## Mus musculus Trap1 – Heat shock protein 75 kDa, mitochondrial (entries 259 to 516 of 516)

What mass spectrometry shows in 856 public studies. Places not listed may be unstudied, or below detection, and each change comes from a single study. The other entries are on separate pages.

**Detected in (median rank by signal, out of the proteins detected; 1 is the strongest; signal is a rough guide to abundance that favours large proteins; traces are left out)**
* intestinal smooth muscle  no. 540 of 960 (1 study)
* oocytes and preimplantation embryos  no. 890 of 2600 (1 study)
* dorsal root ganglion macrophages  no. 750 of 1900 (1 study)
* abscess interface (Mus musculus with Staphylococcus aureus)  no. 820 of 2200 (1 study)
* E0771 cells  no. 1400 of 6000 (1 study)
* peritoneal macrophages  no. 1500 of 6800 (1 study)
* prefrontal cortex  no. 1300 of 5600 (4 studies, 1000 to 1800)
* C2C12 myoblasts  no. 740 of 1700 (1 study)
* peritoneal exudate cells  no. 1200 of 4700 (1 study)
* Hoxb8-derived macrophages  no. 1300 of 5100 (2 studies, 880 to 1700)
* RIL-175 cells  no. 800 of 1900 (1 study)
* microglia  no. 1300 of 5200 (9 studies, middle half 710 to 1500)
* cortical thymic epithelial cells  no. 1000 of 2900 (1 study)
* marginal zone B cells  no. 1300 of 4900 (1 study)
* splenic marginal zone B cells  no. 1300 of 4900 (1 study)
* triceps brachii muscle  no. 840 of 2000 (1 study)
* hypothalamus  no. 1500 of 6200 (6 studies, 180 to 2700)
* 1-cell embryo  no. 840 of 2000 (2 studies, 790 to 900)
* cerebral cortex  no. 1300 of 4500 (15 studies, middle half 1000 to 1600)
* 4-cell embryo  no. 790 of 1700 (4 studies, 630 to 830)
* corpus callosum  no. 1400 of 5100 (2 studies, 1100 to 1600)
* midbrain  no. 1400 of 5100 (1 study)
* sublingual gland  no. 1200 of 3900 (1 study)
* 2-cell embryo  no. 850 of 1800 (2 studies, 840 to 860)
* granulosa cells  no. 1100 of 3200 (1 study)
* retina  no. 1400 of 4600 (8 studies, middle half 600 to 2500)
* 8-cell embryo  no. 870 of 1900 (4 studies, 700 to 890)
* lacrimal gland  no. 780 of 1500 (1 study)
* cortico-hippocampal neurons  no. 1300 of 3800 (1 study)
* flexor digitorum brevis muscle  no. 830 of 1700 (1 study)
* embryonic cerebral cortex  no. 1600 of 6200 (2 studies, 1200 to 2000)
* hippocampus  no. 1400 of 4300 (40 studies, middle half 1000 to 1700)
* liver endothelial cells  no. 1300 of 4100 (1 study)
* kidney abscess (Mus musculus with Staphylococcus aureus)  no. 970 of 2100 (1 study)
* cerebellum  no. 1600 of 5500 (9 studies, middle half 1400 to 2000)
* circle of Willis  no. 1300 of 4000 (1 study)
* metaphase II oocytes  no. 870 of 1600 (1 study)
* neocortex  no. 1600 of 5100 (1 study)
* peritoneal mast cells  no. 1500 of 4700 (1 study)
* Pfa1 embryonic fibroblasts  no. 970 of 1900 (1 study)
* forebrain excitatory neurons  no. 1500 of 4700 (1 study)
* nucleus accumbens  no. 1600 of 5400 (1 study)
* Hoxb8-derived neutrophils  no. 1400 of 3900 (1 study)
* bone marrow-derived macrophages (Mus musculus with Mycobacterium avium)  no. 1100 of 2100 (1 study)
* liver sinusoidal endothelial cells  no. 1800 of 6500 (1 study)
* brainstem  no. 1300 of 3300 (1 study)
* cultured microglia  no. 2000 of 7000 (1 study)
* trachea  no. 860 of 1300 (1 study)
* frontal cortex  no. 1800 of 5400 (2 studies, 1700 to 1800)
* suprachiasmatic nucleus  no. 940 of 1500 (1 study)
* blood basophils  no. 1500 of 3700 (1 study)
* splenic CD4+ T cells  no. 1000 of 1700 (1 study)
* skin  no. 1300 of 2700 (3 studies, 1300 to 1400)
* bone marrow neutrophils  no. 1600 of 4000 (3 studies, 120 to 2000)
* monocytic MDSCs  no. 1100 of 1900 (1 study)
* neural retina  no. 2000 of 6200 (2 studies, 1900 to 2200)
* forepaw  no. 1500 of 3500 (1 study)
* lens  no. 1500 of 3100 (2 studies, 1400 to 1500)
* prostate  no. 1500 of 3100 (2 studies, 1300 to 1700)
* renal proximal tubule cells  no. 1300 of 2000 (1 study)
* spinal cord  no. 1600 of 3400 (4 studies, 1300 to 1800)
* reticulocytes  no. 1300 of 2000 (1 study)
* lung neutrophils  no. 1900 of 4000 (2 studies, 1000 to 2700)
* olfactory bulb  no. 1900 of 3600 (3 studies, 1300 to 2100)
* nucleus pulposus  no. 2000 of 4300 (1 study)
* cerebral microvessels  no. 1500 of 2300 (1 study)
* aortic root  no. 1500 of 2400 (1 study)
* hippocampal CA pyramidal cell layer  no. 2000 of 3800 (1 study)
* inhibitory forebrain neurons  no. 2100 of 3800 (1 study)
* dentate gyrus granule cell layer  no. 2400 of 3700 (1 study)
* mammary xenograft tumor (Homo sapiens with Mus musculus)  no. 5300 of 8300 (1 study)
* hippocampal graft (Homo sapiens with Mus musculus)  no. 5300 of 7600 (1 study)

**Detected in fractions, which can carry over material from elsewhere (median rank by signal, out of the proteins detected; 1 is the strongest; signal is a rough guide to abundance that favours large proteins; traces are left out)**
* mesothelial cells, membranes  no. 7 of 6000 (1 study)
* small intestinal epithelial cells, membranes  no. 20 of 6400 (1 study)
* C2C12 cells, cytoplasm  no. 43 of 6900 (1 study)
* cultured cancer cell lines, extracellular vesicles  no. 39 of 1400 (1 study)
* hippocampus, cytosol  no. 100 of 7800 (1 study)
* cerebral cortex, cytosol  no. 130 of 8200 (1 study)
* brown adipocytes, mitochondria  no. 90 of 3200 (1 study)
* gonadal white adipocytes, culture medium  no. 160 of 6900 (1 study)
* brain and spinal cord, myelin  no. 130 of 4400 (1 study)
* hepatic stellate cells, membranes  no. 150 of 3900 (1 study)
* bone marrow, membranes  no. 230 of 8500 (1 study)
* kidney, extracted fraction  no. 120 of 2300 (1 study)
* kidney tubular epithelial cells, mitochondria  no. 100 of 1400 (1 study)
* intestinal organoids, mitochondria  no. 150 of 2700 (1 study)
* hepatic stellate cells, cytosol  no. 170 of 3100 (1 study)
* kidney, mitochondria  no. 100 of 1100 (2 studies, 100 to 110)
* gastrocnemius muscle, soluble fraction  no. 220 of 4300 (1 study)
* brown adipose tissue, mitochondria  no. 110 of 1100 (7 studies, 90 to 200)
* heart left ventricle, soluble fraction  no. 240 of 3800 (1 study)
* embryonic fibroblasts, membranes  no. 230 of 3700 (1 study)
* liver, cytoplasm  no. 320 of 6600 (1 study)
* heart, decellularized extracellular matrix  no. 220 of 2600 (1 study)
* liver, mitochondria  no. 180 of 1800 (8 studies, middle half 140 to 290)
* primary myoblasts, cytoplasm  no. 290 of 3800 (1 study)
* primary hepatocytes, culture medium  no. 260 of 2900 (1 study)
* small intestinal epithelial cells, cytosol  no. 350 of 4900 (1 study)
* primary hepatocytes, insoluble fraction  no. 250 of 2200 (1 study)
* skeletal muscle, mitochondria  no. 150 of 800 (2 studies)
* pancreas, soluble fraction  no. 350 of 4000 (1 study)
* cancer-associated fibroblasts, culture medium  no. 320 of 3400 (1 study)
* cerebral cortex, synaptosomes  no. 450 of 6400 (2 studies, 65 to 830)
* embryonic stem cells, cytosol  no. 330 of 3300 (1 study)
* heart, mitochondria  no. 170 of 890 (11 studies, middle half 160 to 200)
* embryonic stem cells, cell surface  no. 190 of 1000 (1 study)
* GT1-7 cells, mitochondria  no. 380 of 3400 (1 study)
* splenic dendritic cells, intracellular compartment  no. 260 of 1500 (1 study)
* brain, mitochondria  no. 340 of 2400 (3 studies, 330 to 580)
* stem cells, chromatin  no. 460 of 4300 (1 study)
* pancreas, extracellular matrix-enriched fraction  no. 260 of 1200 (1 study)
* GT1-7 cells, light organelle pellet  no. 450 of 3500 (1 study)
* striatum, synaptosomes  no. 680 of 7800 (1 study)
* skeletal muscle, cytosol  no. 300 of 1500 (1 study)
* heart, membranes  no. 500 of 3800 (2 studies, 250 to 760)
* hippocampus, synaptosomes  no. 610 of 4900 (4 studies, 62 to 1200)
* cerebral cortex, synaptoneurosomes  no. 680 of 5500 (2 studies, 650 to 710)
* kidney, nuclear extract  no. 800 of 7200 (1 study)
* liver, nuclear extract  no. 770 of 6500 (1 study)
* C2C12 cells, nucleus  no. 730 of 5800 (1 study)
* brain, membranes  no. 620 of 4300 (2 studies, 580 to 670)
* hippocampus, soluble fraction  no. 370 of 1500 (1 study)
* brain microvessels, microvascular fragments  no. 1000 of 9100 (1 study)
* embryonic stem cells, chromatin  no. 840 of 5400 (2 studies, 730 to 940)
* brain, synaptoneurosomes  no. 750 of 4300 (1 study)
* retina, membranes  no. 780 of 4200 (1 study)
* embryonic stem cells, mitotic chromosomes  no. 670 of 3100 (1 study)
* skeletal muscle, soluble fraction  no. 680 of 3100 (1 study)
* synaptosomes  no. 600 of 2300 (2 studies, 480 to 730)
* cortical neuron soma, soma  no. 970 of 5800 (1 study)
* RAW264.7 cells, phagosomes  no. 680 of 2800 (1 study)
* liver, membranes  no. 830 of 3500 (1 study)
* hippocampus, FACS-sorted mossy fiber synaptosomes  no. 710 of 2400 (1 study)
* frontal cortex, synaptosomes  no. 790 of 3000 (1 study)
* iKras PDAC cells, OOPS organic phase  no. 770 of 2800 (1 study)
* liver, extracellular matrix  no. 820 of 2800 (1 study)
* embryonic stem cells, nuclear extract  no. 900 of 3200 (2 studies, 670 to 1100)
* pluripotent stem cells, chromatin  no. 1200 of 5600 (1 study)
* E0771 LM2 cells, plasma membrane  no. 940 of 3300 (1 study)
* bone marrow, cytoplasm  no. 1500 of 8000 (1 study)
* mesothelial cells, cytosol  no. 1100 of 4200 (1 study)
* embryonic stem cells, nucleus  no. 1400 of 5400 (2 studies, 870 to 1900)
* lung, nuclear extract  no. 2100 of 7400 (1 study)

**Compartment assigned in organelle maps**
* mitochondrion  cortical neurons, primary neurons, liver, E14TG2a cells, RAW264.7 cells

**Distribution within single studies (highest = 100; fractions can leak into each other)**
* liver mitochondria 100, kidney mitochondria 33, brown adipose tissue mitochondria 20, heart mitochondria 11
* blastocyst 100, 4-cell embryo 47, germinal vesicle oocytes 46, metaphase II oocytes 43, down to morula 36
* kidney 100, liver 73, brain 28
* kidney 100, lung 10, thymus 5, spleen 4
* BV-2 cells 100, cultured microglia 24, microglia 13
* kidney 100, liver 83, brain 32
* kidney 100, gonadal adipose tissue 65, liver 61, heart 60, down to lung 20
* sciatic nerve 100, paw skin 94, dorsal spinal cord 14, dorsal root ganglion 7
* fractions of 4T1 cells: motile vesicles 100, blebbisomes 61, 2800 g pellet 13, large extracellular vesicles 6, down to small extracellular vesicles 1

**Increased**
* LPS + IL-4 stimulation vs naive — primary B cells from mouse lymph nodes, activated in culture — 2.5x (n=3)
* activated vs naive — primary B cells from mouse lymph nodes — 3x (n=3)
* LPS and IL-4 (24 h) vs naive — CD19+ B cells sorted from lymph nodes of adult C57BL/6 mice — 2.3x (n=3)
* anti-IgM (40 h) vs naive — B cells purified from lymph nodes of adult C57BL/6 mice — 1.9x (n=3)
* anti-IgM + anti-CD40 (40 h) vs naive — B cells purified from lymph nodes of adult C57BL/6 mice — 2.6x (n=3)
* anti-IgM + anti-CD40 + IL-4 (40 h) vs naive — B cells purified from lymph nodes of adult C57BL/6 mice — 1.7x (n=3)
* FOXO inhibitor vs none, both under mTOR inhibitor for 5 days — single pre-implantation mouse embryos — 1.5x (n=4)
* Candida albicans infection (5 days) vs PBS injection — flow-sorted bone marrow neutrophils of adult mice — 1.9x (n=3)
* 12 weeks high-fat diet vs chow diet, in wild type — brown adipose tissue of mice — 1.4x (n=4)
* CD3/CD28 stimulation for 48 h vs not stimulated, Foxk1 knockout — CD8+ T cells from wild-type mice — 1.9x (n=4)
* EGF + bFGF vs bFGF alone (10-day culture) — astrocytes cultured from postnatal cerebral cortex of C57BL/6J mice — 1.5x (n=4)
* CYLD-deficient vs wild-type, day 3 of reprogramming — mouse embryonic fibroblasts and early iPSC colonies during reprogramming with Yamanaka factors — 1.6x (n=3)
* CYLD-deficient vs wild-type, day 4 of reprogramming — mouse embryonic fibroblasts and early iPSC colonies during reprogramming with Yamanaka factors — 1.5x (n=3)
* Clpp knockout vs control, both with non-targeting siRNA — immortalized mouse embryonic fibroblasts — 1.8x (n=3)
* Clpp knockout plus Lonp1 knockdown vs control — immortalized mouse embryonic fibroblasts — 2.3x (n=3)
* COX10 knockout vs wild type — gastrocnemius muscle of adult male mice — 2.1x (n=3)
* Clpp knockout vs wild type — heart mitochondria isolated from 17-week-old mice — 2.7x (n=3)
* Polrmt knockout vs control — Percoll-purified mitochondria from hearts of mice — 1.5x (n=9)
* 4 weeks vs 1 week of age — kidney of C57BL/6J mice — 2x (n=10)
* liver-specific Lonp1 knockout vs wild type — liver of mice — 2.4x (n=3)
* long-acting glucagon analogue vs vehicle, chow diet — liver of mice — 1.5x (n=4)
* bleomycin vs saline, in Vcan heterozygous mice — lung tissue of mice — 1.6x (n=3)
* 24 h activation with anti-CD3/CD28 vs resting, young mice — naive CD4+ T cells purified from spleens of mice — 2.1x (n=3)
* Mettl9 knockout vs wild type — neural stem cells differentiated in culture from mouse E14 embryonic stem cells — 1.6x (n=3)
* beta-cell Vps41 knockout vs floxed control — pancreatic islets of female mice — 1.6x (n=3)
* Mfn2 knockout vs control, at 8 weeks — YFP-high sorted Purkinje neurons of mice — 2.7x (n=3)
* DMXAA (4 h) vs DMSO — serum-free conditioned medium of mouse RAW264.7 macrophage cells — 1.8x (n=3)
* Jing Guan Fang extract plus LPS vs LPS alone — mouse RAW 264.7 macrophage cells — 1.5x (n=3)
* early pachytene vs zygotene spermatocytes — sorted male germ cells from mouse testis — 1.7x (n=3)
* activated (CD11a-positive) vs control (CD11a-negative) CD4+ T cells, in wild-type mice — flow-sorted splenic CD4+ T cells from Plasmodium chabaudi-infected mice at day 6 of infection — 1.5x (n=3)
* activated (CD11a-positive) vs control (CD11a-negative) CD4+ T cells, in P2rx7 knockout mice — flow-sorted splenic CD4+ T cells from Plasmodium chabaudi-infected mice at day 6 of infection — 1.8x (n=3)
* cold (5 °C) vs thermoneutral (30 °C), 3 weeks — subcutaneous white adipose tissue of male C57BL/6J mice — 2.5x (n=5)
* 5% protein vs 20% protein diet, both high-carbohydrate, wild type — white adipose tissue of mice — 1.7x (n=4)

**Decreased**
* Lactobacillus reuteri lysate vs untreated, day 8 of differentiation — 3T3-L1 adipocytes differentiated in culture — 1.6x (n=4)
* Myc knockout vs control — splenic follicular B cells from mice, sorted and activated in culture with anti-IgM and IL-4 for 24 h — 1.8x (n=3)
* mTOR inhibitor (5 days) vs normal E4.5 — single pre-implantation mouse embryos — 1.8x (n=4)
* Compound 27 Elovl1 inhibitor (5 days) vs vehicle — cytoplasmic fraction of bone marrow cells from INR leukemic mice co-cultured with bone marrow endothelial cells — 1.7x (n=3)
* Compound 27 Elovl1 inhibitor (7 days) vs vehicle — membrane fraction of bone marrow cells from INR leukemic mice co-cultured with bone marrow endothelial cells — 1.6x (n=3)
* LPS (48 h) vs untreated, wild type — bone marrow-derived macrophages from mice — 1.8x (n=3)
* Cct8 knockout vs wild type, activated 24 h — naive CD4 T cells sorted from lymph nodes of mice — 2.3x (n=3)
* C. rodentium-attached vs non-attached cells, wild-type infection at 6 dpi — EpCAM+ colonic epithelial cells sorted from distal colon of C57BL/6 mice — 1.4x (n=3)
* ZNG1 mutant vs wild type, both with Beng50 — cultured mouse cells with mutant ZNG1 vs cultured mouse cells with wild-type ZNG1 — 1.8x (n=4)
* Usp30 knockout vs wild type, IL-2 maintained — in vitro activated cytotoxic T lymphocytes from mouse, maintained in IL-2 — 2.3x (n=4)
* Usp30 knockout vs wild type, both restimulated with anti-CD3 for 4.5 h — in vitro activated cytotoxic T lymphocytes from mouse, maintained in IL-2 — 2.5x (n=4)
* Usp30 knockout vs wild type, both restimulated with anti-CD3 for 4.5 h plus cycloheximide — in vitro activated cytotoxic T lymphocytes from mouse, maintained in IL-2 — 2.5x (n=4)
* 4 weeks high-fat diet then 4 weeks chow vs 8 weeks regular chow — epididymal visceral white adipose tissue of mice — 1.6x (n=5)
* medium from Atg7 knockout adipocytes vs medium from wild type adipocytes, both on high-fat diet — medium conditioned for 24 h by gonadal white adipose tissue adipocytes from high-fat-diet-fed mice — 1.6x (n=4)
* AAV wild-type Rbm20 vs PBS, in wild-type mice — hearts of mice — 1.3x (n=4)
* day 4 neutrophils vs day 0 progenitors, control cells — neutrophils differentiated from mouse Hoxb8 cells for 4 days vs mouse Hoxb8 cell-derived progenitors, before differentiation — 2x (n=3)
* Pam3CSK4 priming then transfected Kdo2-lipid A vs untreated — immortalized bone-marrow-derived macrophages from mice — 1.5x (n=3)
* Pam3CSK4 priming then transfected lipid IVa vs untreated — immortalized bone-marrow-derived macrophages from mice — 2.3x (n=3)
* unilateral ureteral obstruction vs sham operation — kidney of adult mice — 3.1x (n=5)
* postnatal day 1 vs embryonic day 15.5, wild type — whole lenses of postnatal day 1 C57BL/6J mice vs whole lenses of embryonic day 15.5 C57BL/6J mice — 1.4x (n=3)
* Apc/Smad4 intestinal cancer cachexia vs wild-type littermates, females — liver of C57BL/6N-background mice — 1.4x (n=2)
* Apc/Smad4 intestinal cancer cachexia vs wild-type littermates, males — liver of C57BL/6N-background mice — 1.3x (n=2)
* SEKI melanoma xenograft cachexia vs tumour-free controls, females — liver of BALB/c nude mice — 1.4x (n=2)
* hepatocyte Tsc1 knockout with RagA GTP vs wild type — livers of adult female mice after 24 h fasting — 1.4x (n=4)
* 450 mOsm/l medium vs 350 mOsm/l control, both at 37 °C — quiescent primary lung fibroblasts from mice, grown to confluence in culture — 1.7x (n=2)
* IL-4 vs untreated — cultured primary mouse mast cells — 1.7x (n=4)
* IgE and IL-4 vs untreated — cultured primary mouse mast cells — 2x (n=4)
* monocytic MDSC vs TAM — purified monocytic myeloid-derived suppressor cells differentiated ex vivo from bone marrow of C57BL/6 mice vs ex vivo differentiated bone marrow-derived myeloid cells of C57BL/6 mice cultured in B16F0-MCSF conditioned medium — 2.7x (n=3)
* E15.5 vs E14 — neocortex lysate of CD-1 mice — 1.6x (n=3)
* Pkp2 conditional knockout vs control — right ventricle of mice — 1.5x (n=5)
* round spermatids vs late diplotene spermatocytes — sorted male germ cells from mouse testis — 2x (n=3)

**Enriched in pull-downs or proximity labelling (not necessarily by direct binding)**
* Twinkle-APEX2 vs empty vector — APEX2 proximity-labelling streptavidin pull-downs from mouse C2C12 myoblasts — 24x (n=3)
* Twinkle-K320E-APEX2 vs empty vector — APEX2 proximity-labelling streptavidin pull-downs from mouse C2C12 myoblasts — 19x (n=3)
* CD5-OST pull-down vs wild-type control pull-down, not stimulated — Strep-Tactin pull-downs from short-term expanded primary CD4+ T cells of mice — 6.1x (n=3)
* CD5-OST pull-down vs wild-type control pull-down, anti-CD3 and anti-CD4 stimulation for 30 s — Strep-Tactin pull-downs from short-term expanded primary CD4+ T cells of mice — 8.6x (n=3)
* CD5-OST pull-down vs wild-type control pull-down, anti-CD3 and anti-CD4 stimulation for 120 s — Strep-Tactin pull-downs from short-term expanded primary CD4+ T cells of mice — 13x (n=3)
* CD5-OST pull-down vs wild-type control pull-down, anti-CD3 and anti-CD4 stimulation for 300 s — Strep-Tactin pull-downs from short-term expanded primary CD4+ T cells of mice — 11x (n=3)
* CD5-OST pull-down vs wild-type control pull-down, pervanadate for 300 s — Strep-Tactin pull-downs from short-term expanded primary CD4+ T cells of mice — 5.3x (n=3)
* CD2-OST pull-down vs untagged wild-type control, non-stimulated — Strep-Tactin pull-downs from primary CD4+ T cells of mice — 3.8x (n=3)
* DBT antibody IP vs IgG IP, wild-type mice — anti-DBT immunoprecipitates from heart lysates of mice — 7x (n=3)
* DBT antibody IP vs IgG IP, mitolnc-deficient mice — anti-DBT immunoprecipitates from heart lysates of mice — 6.8x (n=3)
* photocatalyst CAT-S labeling vs no-catalyst control — streptavidin pull-downs of mitochondrial proximity-labeled proteins from dissociated kidney cells of healthy C57BL/6 mice — 2.9x (n=3)
* p60-AmotL2 BioID vs empty vector BioID, both with biotin — biotin-treated BioID pull-downs from mouse MS1 endothelial cells — 39x (n=3)
* CHD1 antibody pull-down vs IgG control pull-down — anti-CHD1 pull-downs of crosslinked chromatin from mouse prostate adenocarcinoma epithelial cells vs anti-IgG pull-downs of crosslinked chromatin from mouse prostate adenocarcinoma epithelial cells — 6.5x (n=2)
* SSBP1 antibody vs PABPC1 antibody — antibody-guided proximity-labeling pull-downs from mouse RAW264.7 macrophage cells — 3.2x (n=3)

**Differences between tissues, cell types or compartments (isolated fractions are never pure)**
* big EVs vs small EVs — Mus musculus 4T1 cells — quantified only in big EVs (n=3)
* MoVes vs small EVs — extracellular vesicles from mouse 4T1 breast cancer cells — 250x higher (n=3)
* MoVes vs large EVs — extracellular vesicles from mouse 4T1 breast cancer cells — 14x higher (n=3)
* CD11b-high vs CD11b-low precursors, both from control mice — Mus musculus bone marrow monocytes — 1.6x lower (n=4)
* isolated brain endothelial cells vs full brain tissue — Mus musculus — 1.6x higher (n=4)
* secretory progenitors and deep crypt secretory cells vs stem cells — Mus musculus — 2.2x lower (n=3)
* dorsal spinal cord vs dorsal root ganglia — Mus musculus — 2x higher (n=6)
* BFP-positive vs reporter-negative cells — FACS-sorted cells from mouse embryonic stem cell-derived gastruloids — 1.8x higher (n=3)
* heart vs brown adipose tissue — Mus musculus mitochondria — 1.6x lower (n=5)
* kidney vs liver — Mus musculus mitochondria — 3x lower (n=5)
* kidney vs brain — Mus musculus — 3.5x higher (n=2)
* kidney vs brain — Mus musculus — 3x higher (n=2)
* abscess vs cortex, 4 days post infection — Mus musculus — 3.1x lower (n=3)
* abscess vs cortex, 10 days post infection — Mus musculus — 11x lower (n=2)
* liver vs heart — Mus musculus mitochondria — 8.3x higher (n=5)
* liver vs brain — Mus musculus — 2.6x higher (n=2)
* liver vs brain — Mus musculus — 2.5x higher (n=2)
* lung vs kidney — Mus musculus — 11x lower (n=3)
* lung vs liver, ZT7 — Mus musculus nuclear extract — 1.9x lower (n=3)
* lung vs liver, ZT10 — Mus musculus nuclear extract — 7.1x lower (n=3)
* outer nuclear layer vs photoreceptor segments, in control mice — Mus musculus — 4x lower (n=6)
* right atrium vs right ventricle — heart tissue of mice — 1.8x lower (n=3)
* epithelial cell-enriched fraction vs whole jejunum tissue — Mus musculus — 1.6x higher (n=9)
* TIS vs parental cell lysate — Mus musculus T-cell blasts — 13x lower (n=3)
* exosomes vs parental cell lysate — Mus musculus T-cell blasts — 8.1x lower (n=3)
* TIS vs parental cell lysate — Mus musculus T-cell blasts — 4.1x lower (n=3)
* exosomes vs parental cell lysate — Mus musculus T-cell blasts — 4.1x lower (n=3)